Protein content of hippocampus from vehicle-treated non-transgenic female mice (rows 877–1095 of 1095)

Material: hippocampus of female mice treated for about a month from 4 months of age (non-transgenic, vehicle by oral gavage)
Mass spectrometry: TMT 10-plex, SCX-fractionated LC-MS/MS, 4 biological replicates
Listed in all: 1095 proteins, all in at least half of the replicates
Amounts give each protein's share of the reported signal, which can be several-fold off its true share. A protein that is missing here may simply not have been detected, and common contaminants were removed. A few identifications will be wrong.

gene	amount (ppm)	found_in
Ccdc32	62	4/4
Nme1	61	4/4
Ndufb9	61	4/4
Rbm8a	61	4/4
Ndrg1	61	2/4
Pgrmc2	61	4/4
Ptges3l	60	2/4
Ppp2cb	60	2/4
Nudt9	60	4/4
Bcas2	59	2/4
Lgalsl	59	4/4
Pip4k2c	59	4/4
Trnt1	59	4/4
Eif4a1	59	2/4
Atp6v0a1	58	4/4
Mrrf	58	2/4
Eif3g	58	4/4
Ptges3	57	4/4
Rps3a	57	4/4
Nagk	57	4/4
Npepps	57	4/4
Arf3	57	2/4
Septin6	56	2/4
Ssbp1	56	2/4
Rap2a	56	4/4
Cnpy2	55	4/4
Hbb-b2	55	4/4
Map4	55	2/4
Arfip2	55	4/4
Mlf2	54	4/4
Chmp2a	54	4/4
Polr2m	54	4/4
Sh3glb1	54	4/4
Ap3s1	54	2/4
Sfxn5	54	4/4
Trappc3	54	4/4
Atp2a2	54	4/4
Aldh2	53	4/4
Srsf10	53	4/4
Cct6a	52	4/4
Tpm2	52	4/4
Lypla1	52	4/4
Lyrm4	52	4/4
Prdx4	51	4/4
Atp5pf	51	2/4
Cnn3	51	4/4
Nptxr	51	4/4
Hapln1	51	4/4
Sfxn1	51	4/4
Pym1	50	4/4
Sirt2	50	4/4
Fkbp3	50	4/4
Csnk2b	50	4/4
Emd	50	4/4
Gna11	49	2/4
Tollip	49	4/4
Hspa4	48	2/4
Ppp1r14a	48	4/4
Ccdc50	48	2/4
Fmn2	48	4/4
Arpp19	48	2/4
Flot1	48	2/4
Pcbp3	47	4/4
Habp4	47	4/4
Ppp2r2a	47	2/4
Rab18	46	4/4
Cct3	46	4/4
Sirpa	46	4/4
Ncald	46	2/4
Iqsec2	45	4/4
Psmb5	45	2/4
Apoa1	45	4/4
Reep5	45	4/4
Hadhb	45	4/4
Acin1	44	4/4
Arl8b	44	2/4
Dlgap4	44	4/4
Gltp	44	2/4
Synj2bp	44	4/4
Snx5	44	2/4
Prkacb	43	2/4
Syap1	43	2/4
Hnrnpm	43	2/4
Rps16	43	4/4
Prkcg	42	4/4
Ncdn	42	4/4
Rad23a	42	4/4
Gnas	42	4/4
Maged1	41	4/4
Arl8a	41	2/4
Tcp1	41	2/4
Aamdc	41	2/4
Slc25a11	41	2/4
Tjp2	41	4/4
Rab5a	41	2/4
Des	40	4/4
Tsnax	40	2/4
Akr7a2	40	4/4
Msrb2	39	4/4
Ly6h	39	4/4
Ak5	39	4/4
Prxl2b	39	4/4
Hspb1	39	4/4
Ak3	39	2/4
H2aj	38	2/4
Septin9	38	2/4
Ablim1	38	2/4
Septin4	38	4/4
Picalm	37	4/4
Nova2	37	2/4
Opa1	37	2/4
Abhd14b	37	4/4
Naxd	37	2/4
Hmgn2	36	2/4
Actn4	35	4/4
Mtch2	35	4/4
Adh5	35	2/4
Sra1	35	4/4
Set	35	2/4
Map1lc3b	35	2/4
Tcea1	35	4/4
Ik	34	2/4
Ppfia3	34	2/4
Rpn1	33	2/4
Ptges2	33	2/4
Gphn	33	2/4
Synm	33	2/4
Myh9	32	2/4
Akr1b1	32	2/4
Pgm2	32	4/4
Prkar1b	32	2/4
Appl1	32	4/4
Igsf21	31	2/4
Dstn	31	2/4
Sar1a	31	2/4
Usp5	31	2/4
Pbxip1	31	2/4
Eef1g	31	4/4
Eea1	29	2/4
Tagln2	29	2/4
Cavin1	29	2/4
Actr1b	29	4/4
Gm17087	28	4/4
Cdk5	28	2/4
Capza1	27	2/4
Scn2a	27	2/4
Coa7	27	2/4
Acbd5	27	4/4
Rab4b	27	2/4
Synpo	26	2/4
Tnnt3	26	2/4
Cyrib	26	2/4
Ppa2	25	2/4
Hsph1	25	4/4
Bola2	25	2/4
Frrs1l	24	4/4
Spr	23	2/4
Comtd1	23	2/4
Gnai1	22	2/4
Rab35	22	2/4
Ptbp2	22	2/4
Tmod1	22	2/4
Amer2	22	2/4
Kazn	22	2/4
Magi2	22	2/4
Gls	22	2/4
Prcc	21	2/4
Ppfia4	21	2/4
Lnpk	21	4/4
Scg3	20	2/4
Pgam2	20	2/4
Aldob	20	2/4
Epb4.1l1	20	2/4
Hnrnph2	20	2/4
Ank3	19	4/4
Fam89b	19	2/4
Oscp1	19	2/4
Luc7l	19	2/4
Eif3i	18	2/4
Adrm1	18	4/4
Cwc15	18	2/4
Cnpy3	18	2/4
Gas7	18	2/4
Cab39	18	2/4
Cstf2	18	4/4
Evl	17	4/4
Erlin2	16	2/4
Pcbp2	16	2/4
Gigyf2	16	2/4
Cbr3	16	2/4
Camk2g	16	2/4
U2af2	15	2/4
Sfxn3	14	2/4
4833439L19Rik	14	2/4
Dnaja2	14	2/4
Shank1	13	2/4
Iqsec1	13	2/4
Psmb2	12	2/4
Rbm14	12	2/4
Hmga1	11	2/4
Acaa2	11	4/4
Plec	9.9	2/4
Sdha	9.7	2/4
Cat	9.4	2/4
C1qb	9.4	2/4
Hspa4l	9.4	2/4
Ubap2	9.1	2/4
Coq6	9	2/4
Golga3	8.1	2/4
Cracd	7.5	2/4
Mcu	7.1	2/4
Ssb	6.9	2/4
Hypk	6.6	2/4
Kif2a	5	4/4
Rabep2	4.9	4/4
Vcl	4	2/4
Txlna	2.6	2/4
Rab3c	2.3	2/4
Spart	1.8	2/4